# Snu13 NHP2-like protein 1, Rattus norvegicus

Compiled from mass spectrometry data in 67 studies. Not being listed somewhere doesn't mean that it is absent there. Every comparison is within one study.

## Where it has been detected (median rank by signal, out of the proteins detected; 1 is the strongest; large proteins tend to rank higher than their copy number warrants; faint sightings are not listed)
- thymus	rank 280 of 3800 (1 study)
- atrial cardiomyocytes	rank 340 of 4400 (1 study)
- heart primordium	rank 470 of 7200 (1 study)
- spleen	rank 330 of 2600 (1 study)
- bone marrow mesenchymal stromal cells	rank 560 of 7300 (1 study)
- primitive heart tube	rank 640 of 7100 (1 study)
- NR8383 cells	rank 610 of 6000 (1 study)
- astrocytes	rank 650 of 3700 (1 study)
- ovary	rank 610 of 2400 (1 study)
- retina	rank 240 of 350 (1 study)
- submandibular gland	rank 1100 of 4700 (1 study)
- INS-1 832/13 cells	rank 960 of 3200 (1 study)
- cortical neurons	rank 1000 of 3300 (2 studies, 880 to 1100)
- glomerulus	rank 1400 of 6200 (1 study)
- testis	rank 980 of 3000 (4 studies, 800 to 1400)
- RCS cells	rank 1000 of 3400 (1 study)
- cultured neuronal cells	rank 1500 of 6300 (1 study)
- INS-1E cells	rank 2000 of 10000 (1 study)
- prostate	rank 1200 of 3900 (1 study)
- PC12 cells	rank 1200 of 3600 (3 studies, 430 to 1900)
- lung	rank 1500 of 5100 (3 studies, 840 to 6000)
- kidney	rank 1400 of 4000 (6 studies, 1100 to 1800)
- kidney tubules	rank 1700 of 5900 (1 study)
- colon	rank 960 of 1800 (1 study)
- cerebellum molecular layer	rank 1600 of 5100 (1 study)
- liver	rank 1300 of 3400 (11 studies, middle half 1100 to 1700)
- medial prefrontal cortex	rank 1600 of 4500 (1 study)
- hippocampus	rank 1900 of 5200 (6 studies, 1400 to 3000)
- oligodendrocyte precursor cells	rank 1600 of 3400 (1 study)
- spinal cord	rank 2100 of 5500 (4 studies, 1500 to 3500)
- cerebral cortex	rank 1800 of 3900 (1 study)
- skeletal muscle	rank 1500 of 2600 (2 studies, 1200 to 1900)
- cerebellar white matter	rank 2100 of 4900 (1 study)
- heart left ventricle	rank 2000 of 3900 (1 study)
- brain	rank 1800 of 2800 (5 studies, 1600 to 2500)
- frontal cortex	rank 2600 of 5800 (2 studies, 2100 to 3200)
- INS-1 cells	rank 2600 of 5000 (1 study)
- lateral septum	rank 2400 of 3800 (1 study)
- Sertoli cells	rank 2700 of 4400 (1 study)
- heart	rank 2700 of 4200 (7 studies, 1100 to 4000)
- right atrium	rank 3200 of 5700 (1 study)
- left atrium	rank 3300 of 5600 (1 study)
- spermatocytes	rank 2900 of 4300 (1 study)
- right ventricle	rank 3300 of 5300 (1 study)
- spermatids	rank 2900 of 4200 (1 study)
- left ventricle	rank 3400 of 5400 (1 study)
- medial amygdala	rank 3200 of 4500 (1 study)
- neurointermediate lobe of pituitary	rank 4400 of 7000 (1 study)

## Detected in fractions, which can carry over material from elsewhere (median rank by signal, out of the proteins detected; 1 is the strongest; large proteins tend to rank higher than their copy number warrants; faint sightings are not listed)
- forebrain, nucleus	rank 250 of 850 (1 study)
- spermatids, manchette	rank 410 of 1700 (1 study)
- INS-1E cells, nucleus	rank 1200 of 9300 (1 study)
- INS-1E cells, membranes	rank 1500 of 9300 (1 study)
- liver, microsomes	rank 1200 of 5400 (1 study)
- INS-1E cells, cytoplasm	rank 1900 of 6800 (1 study)

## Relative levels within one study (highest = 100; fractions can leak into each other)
- spleen 100, testis 31, lung 30, liver 24, down to brain 12
- fractions of INS-1E cells: nucleus 100, membranes 43, whole 33, cytoplasm 33

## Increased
- right cerebral cortex of adult rats | MCAO with 7 days reperfusion vs sham | 1.8x (n=4)

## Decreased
- rat H9c2 myoblast cells | nanoceria vs untreated | 1.8x (n=3)
- spinal cord of adult Sprague-Dawley rats | cryoapplication spinal cord injury site vs intact (15 h) | 1.5x (n=2)

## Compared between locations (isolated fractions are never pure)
- Rattus norvegicus INS-1E cells | nucleus vs total lysate | 2.5x higher (n=3)
- Rattus norvegicus | testis vs liver, both fresh frozen | 1.6x higher (n=4)